40S ribosomal protein S8 (Tc00.1047053511903.110), Trypanosoma cruzi

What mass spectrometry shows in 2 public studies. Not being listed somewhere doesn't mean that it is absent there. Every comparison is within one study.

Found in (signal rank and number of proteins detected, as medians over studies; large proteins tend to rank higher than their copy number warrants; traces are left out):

amastigotes	no. 140 of 4700 (1 study)
cultured cells	no. 100 of 1900 (1 study)
epimastigotes	no. 220 of 7500 (1 study)
cultured cells	no. 110 of 1900 (1 study)
trypomastigotes	no. 280 of 3400 (1 study)